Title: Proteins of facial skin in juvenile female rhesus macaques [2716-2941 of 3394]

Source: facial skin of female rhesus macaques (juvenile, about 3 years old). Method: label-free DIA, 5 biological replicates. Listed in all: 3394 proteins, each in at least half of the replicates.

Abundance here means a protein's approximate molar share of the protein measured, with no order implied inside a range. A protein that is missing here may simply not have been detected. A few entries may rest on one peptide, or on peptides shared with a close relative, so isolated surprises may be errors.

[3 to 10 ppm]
A0A1D5Q0B8; A0A1D5Q2M3; A0A1D5Q3G2; A0A1D5Q3I6; A0A1D5Q3N7; A0A1D5Q473; A0A1D5Q4D0; A0A1D5Q5R7; A0A1D5Q602; A0A1D5Q612; A0A1D5Q633; A0A1D5Q699; A0A1D5Q933; A0A1D5Q950; A0A1D5Q9J4; A0A1D5QA12; A0A1D5QEK1; A0A1D5QFJ4; A0A1D5QI80; A0A1D5QJS5; A0A1D5QMM3; A0A1D5QNQ0; A0A1D5QTZ1; A0A1D5QUE9; A0A1D5QVI4; Ig-like domain-containing protein (A0A1D5QWN5); A0A1D5R0R4; A0A1D5RB13; A0A1D5RDF7; A0A1D5RE25.
A0A1D5RJA5; Coagulation factor X (A0N065); Alpha-aminoadipic semialdehyde synthase, mitochondrial (AASS) [G7MM77]; Actin binding LIM protein family member 2 (ABLIM2) [A0A1D5Q133]; Acyl-CoA synthetase short-chain family member 3, mitochondrial (ACSS3) [F6T734]; Double-stranded RNA-specific adenosine deaminase (ADAR) [A0A1D5QE96]; ADP-ribosylhydrolase ARH1 (ADPRH) [F6REF0]; Amino-terminal enhancer of split isoform b (AES) [H9FQP9]; Delta-1-pyrroline-5-carboxylate synthase (ALDH18A1) [G7N2M0]; Rabankyrin-5 (ANKFY1) [A0A1D5QTD3]; aldehyde oxidase (AOX1) [I0FRB2]; AP-3 complex subunit beta (AP3B1) [H9G140]; Rho GTPase-activating protein 29 (ARHGAP29) [A0A1D5R608]; Rho guanine nucleotide exchange factor 1 (ARHGEF1) [A0A1D5Q866]; ADP-ribosylation factor-like protein 6-interacting protein 6 (ARL6IP6) [F7EB25]; Arylsulfatase F (ARSF) [F7A5R8]; Ubiquitin-like modifier-activating enzyme ATG7 (ATG7) [F7ESQ7]; V-type proton ATPase subunit D (ATP6V1D) [F7EFE2]; Pre-mRNA-splicing factor SPF27 (BCAS2) [H9F9U8]; BICD family-like cargo adapter 2 (BICDL2) [F7DB58]; Voltage-dependent L-type calcium channel subunit beta-1 (CACNB1) [F7A9P7]; Chromobox 1 (CBX1) [F7GRX5]; Chromobox 5 (CBX5) [F7C841]; CD2 associated protein (CD2AP) [F7ELX5]; Cadherin-5 (CDH5) [F6RFA8]; Craniofacial development protein 1 (CFDP1) [A0A1D5QYZ3]; Clustered mitochondria protein homolog (CLUH) [A0A1D5QEG3]; protein disulfide-isomerase (CRELD1) [F7HJU7]; C-terminal-binding protein 2 (CTBP2) [F7ERU1]; Di-N-acetylchitobiase (CTBS) [F6QZ27].
Deoxycytidine kinase (DCK) [F6WR63]; Diacylglycerol kinase (DGKA) [F6ZHF9]; Dehydrogenase/reductase SDR family member 7B (DHRS7B) [A0A1D5QKN8]; Disco interacting B (DIP2B) [G7N6Z1]; Dipeptidyl peptidase 2 (DPP7) [F7GCQ1]; Enhancer of mRNA-decapping protein 4 (EDC4) [F7HN31]; Trichohyalin (EGK_01280) [F6UI63]; Nectin-4 (EGK_01522) [G7ME86]; Cytochrome c oxidase subunit (EGK_04259) [G7N5T5]; Echinoderm microtubule-associated protein-like 4 (EGK_05273) [G7N9Y1]; Interleukin-18 (EGK_06896) [G7NC19]; SUMO-activating enzyme subunit 1 (EGK_10807) [G7NN21]; NADP-retinol dehydrogenase (EGK_11058) [G7NN76]; 40S ribosomal protein S17 (EGK_13875) [G7MLQ7]; HBS1-like protein (EGK_15326) [G7MQB2]; Laminin subunit alpha-2 (EGK_15361) [G7MQE4]; ATP-binding cassette sub-family E member 1 (EGK_16133) [G7MS26]; Neurolysin, mitochondrial (EGK_16541) [G7MU69]; Microtubule-associated protein 1B (EGK_16567) [G7MU92]; Stabilin-1 (EGK_16678) [G7MV93]; HIT domain-containing protein (EGK_16822) [G7MTX7]; Secretory carrier-associated membrane protein (EGK_17680) [G7MYC4]; Nesprin-3 (EGK_18511) [G7MW34]; Ig-like domain-containing protein (EGK_18623) [G7MWV7]; Translation initiation factor eIF2B subunit gamma (EIF2B3) [F7GGU0]; Elongation of very long chain fatty acids protein 4 (ELOVL4) [A0A1D5Q1M6]; Protein enabled homolog (ENAH) [A0A1D5RDQ7]; Epidermal growth factor receptor pathway substrate 15 (EPS15) [F7HFU6]; Exocyst complex component 7 (EXOC7) [A0A1D5RDL0]; F6PTJ8.
F6R8C7; F6S219; F6S3T8; F6T381; F6TBK3; F6TS77; F6TT32; F6TWV3; F6UQX2; F6UVF4; F6XD71; F7C5U8; F7CDQ0; F7CZ30; Isochorismatase domain containing 2 (F7DWN8); F7EVM9; F7F4V7; F7GF55; F7GVL8; F7H4L0; F7HRG6; Fas associated factor 1 (FAF1) [F6QTM2]; Family with sequence similarity 98 member A (FAM98A) [F7BNZ9]; Protein flightless-1 homolog (FLII) [A0A1D5RH73]; Secreted frizzled-related protein 3 (FRZB) [F7BWZ1]; Glutamate--cysteine ligase regulatory subunit (GCLM) [F6RLS0]; Elongation factor G, mitochondrial (GFM1) [F6UJH2]; Glutamine--fructose-6-phosphate aminotransferase [isomerizing] 1 (GFPT1) [F6TDC4]; Glutathione hydrolase 5 proenzyme (GGT5) [H9Z2M1]; GDP-mannose 4,6 dehydratase (GMDS) [F6W0W9].
G protein-coupled receptor class C group 5 member D (GPRC5D) [F6Y5U7]; H9FPF5; Hepatocyte growth factor-regulated tyrosine kinase substrate (HGS) [F7EWU7]; Huntingtin-interacting protein 1-related protein (HIP1R) [F6VW84]; HCLS1-binding protein 3 (HS1BP3) [F6TIE7]; Hypoxia up-regulated protein 1 (HYOU1) [A0A1D5QH14]; Intercellular adhesion molecule 1 (ICAM1) [G7NKZ5]; Inositol polyphosphate-1-phosphatase (INPP1) [A0A1D5R4Q5]; Integrin alpha-5 (ITGA5) [F7GXE0]; Keratin 84 (KRT84) [F7E5G8]; PZP alpha-2-macroglobulin like (LOC100430319) [A0A1D5QF45]; Lipopolysaccharide-responsive and beige-like anchor protein (LRBA) [H9ZG01]; Leucine-rich repeat flightless-interacting protein 2 (LRRFIP2) [A0A1D5R5D4]; Microtubule-associated protein 1S (MAP1S) [F7GCT2]; mitogen-activated protein kinase kinase kinase (MAP3K3) [A0A1D5QJ66]; non-specific serine/threonine protein kinase (MAPKAPK2) [A0A1D5QDZ0]; non-specific serine/threonine protein kinase (MAPKAPK3) [F7BFL2]; Serine/threonine-protein kinase MARK2 (MARK2) [A0A1D5RDC4]; Protein MEMO1 (MEMO1) [A0A1D5QEW5]; Malectin (MLEC) [F7HJM2]; Neprilysin (MME) [A0A1D5QKC2]; Methylmalonyl-CoA mutase, mitochondrial (MMUT) [A0A1D5Q5J8]; Double-strand break repair protein (MRE11) [A0A1D5RAQ7]; Large ribosomal subunit protein bL12m (MRPL12) [G7NHA1]; Large ribosomal subunit protein mL50 (MRPL50) [F7HT84]; Upregulator of cell proliferation (MRPS24) [A0A1D5QPE4]; Mitochondrial ribosomal protein S28 (MRPS28) [F6Z4T0]; Methylmalonyl-CoA mutase, mitochondrial (MUT) [H9FUQ7]; Mevalonate kinase (MVK) [F6UC44]; Unconventional myosin-Ib (MYO1B) [F7AJ56].
N-alpha-acetyltransferase 50 (NAA50) [F7HM45]; ATP-dependent (S)-NAD(P)H-hydrate dehydratase (NAXD) [A0A1I7Q469]; Nck-associated protein 1 (NCKAP1) [F7BW72]; Ribosome quality control complex subunit NEMF (NEMF) [F7ARM5]; Nucleolar protein 1 (NOP2) [A0A1D5Q3S2]; small monomeric GTPase (NRAS) [A0A1D5QQS3]; Nardilysin convertase (NRDC) [F6SU84]; N-terminal Xaa-Pro-Lys N-methyltransferase 1 (NTMT1) [F7HMB4]; Nuclear pore complex protein Nup50 (NUP50) [F6YDF5]; MAGUK p55 subfamily member 6 (PALS2) [F7CCP1]; 3'-phosphoadenosine 5'-phosphosulfate synthase 2 (PAPSS2) [F7HUI6]; Propionyl-CoA carboxylase alpha chain, mitochondrial (PCCA) [A0A1D5Q3G9]; Pyruvate dehydrogenase phosphatase regulatory subunit, mitochondrial (PDPR) [F6RY22]; Presequence protease, mitochondrial (PITRM1) [F7A1F3]; Plasminogen receptor with a C-terminal lysine (PLGRKT) [F7HNT6]; Myelin proteolipid protein (PLP1) [A0A1D5Q2A8]; Phosphomannomutase (PMM2) [A0A1D5QBK6]; DNA-directed RNA polymerase II subunit RPB3 (POLR2C) [F6VRF4]; Peptidyl-prolyl cis-trans isomerase (PPIL1) [G7MP64]; Protein phosphatase 1 regulatory subunit (PPP1R12B) [A0A1D5QL90]; Serine/threonine-protein phosphatase 2A 56 kDa regulatory subunit (PPP2R5A) [A0A1D5Q6M6]; Protein activator of interferon induced protein kinase EIF2AK2 (PRKRA) [F6WMP8]; Pre-mRNA-processing factor 40 homolog A (PRPF40A) [F7GA20]; Phosphoribosyl pyrophosphate synthase-associated protein 1 (PRPSAP1) [G7NGX7]; Hypoxanthine phosphoribosyltransferase (PRTFDC1) [F6YAY4]; 26S proteasome non-ATPase regulatory subunit 10 (PSMD10) [A0A1D5QZ92]; Proteasome activator complex subunit 3 (PSME3) [A0A1D5QZ01]; Ras-related protein Rab-34 (RAB34) [F7F6Z6]; small monomeric GTPase (RAB8B) [F6YAL9]; Helicase ARIP4 (RAD54L2) [A0A1D5Q8I1].
Rap guanine nucleotide exchange factor 2 (RAPGEF2) [A0A1D5Q4X6]; Splicing factor 45 (RBM17) [F6UDK4]; RNA-binding protein 25 (RBM25) [F7C691]; RNA binding motif single stranded interacting protein 1 (RBMS1) [A0A1D5QY28]; serine--tRNA ligase (SARS2) [A0A1D5Q1D4]; Secretory carrier-associated membrane protein (SCAMP1) [F7G220]; Protein transport protein Sec61 subunit gamma (SEC61G) [F7HPN8]; Epsilon-sarcoglycan (SGCE) [A0A1D5QIX0]; SWI/SNF related, matrix associated, actin dependent regulator of chromatin, subfamily a, member 2 (SMARCA2) [A0A1D5Q2T8]; Smoothelin (SMTN) [F6RUE4]; SNARE-associated protein Snapin (SNAPIN) [F7HGD6]; U5 small nuclear ribonucleoprotein 40 kDa protein (SNRNP40) [F6SV59]; C-Jun-amino-terminal kinase-interacting protein 4 (SPAG9) [H9FCH9]; Sequestosome-1 (SQSTM1) [F7GSB8]; Signal recognition particle receptor subunit alpha (SRPRA) [F6ZRH2]; Signal recognition particle receptor subunit beta (SRPRB) [F7DHR2]; Serine/threonine-protein kinase 26 (STK26) [F7E7U8]; Striatin (STRN) [F6YB73]; Syntaxin-binding protein 1 (STXBP1) [A0A1D5Q217]; Syncoilin, intermediate filament protein (SYNC) [A0A1D5Q2X3]; Synaptogyrin 1 (SYNGR1) [A0A1D5Q8X0]; Transforming acidic coiled-coil containing protein 2 (TACC2) [F7HA56]; TBC1 domain family member 17 (TBC1D17) [A0A1D5QE23]; Transducin beta like 2 (TBL2) [A0A1D5QEB7]; Treacle ribosome biosis factor 1 (TCOF1) [A0A1D5R7L3]; Transforming growth factor beta (TGFB1) [F7HCV5]; Transforming growth factor beta-1-induced transcript 1 protein (TGFB1I1) [A0A1D5QK16]; Protein-glutamine gamma-glutamyltransferase 5 (TGM5) [F6VWS4]; Acyl-coenzyme A thioesterase THEM4 (THEM4) [F7CSA1]; Transportin-3 (TNPO3) [A0A1D5Q969].
DNA topoisomerase 2 (TOP2B) [A0A1D5R7M0]; Tumor protein 63 (p63) (TP63) [F7FN64]; CCA tRNA nucleotidyltransferase 1, mitochondrial (TRNT1) [F7DSQ6]; Tuftelin 1 (TUFT1) [F7D1R4]; U2 small nuclear RNA auxiliary factor 1 (U2AF1) [F7BT41]; U2 snRNP-associated SURP motif-containing protein (U2SURP) [F7H294]; Ubiquitin carboxyl-terminal hydrolase (UCHL3) [I0FMS4]; UDP-glucuronosyltransferase (UGT1A1) [F7GW16]; Uridine 5'-monophosphate synthase (UMPS) [F7H6L5]; Ubiquitin carboxyl-terminal hydrolase 39 (USP39) [F6ZVW1]; Ubiquitin carboxyl-terminal hydrolase (USP4) [G7MIM7]; Vacuolar protein sorting 13 homolog C (VPS13C) [F7D6L4]; VPS35 endosomal protein-sorting factor-like (VPS35L) [A0A1D5QJC8]; Beta-2-syntrophin (VPS4A) [F6TV85]; non-specific serine/threonine protein kinase (WNK1) [A0A1D5Q508]; X-ray repair cross complementing 1 (XRCC1) [A0A1D5R1H0].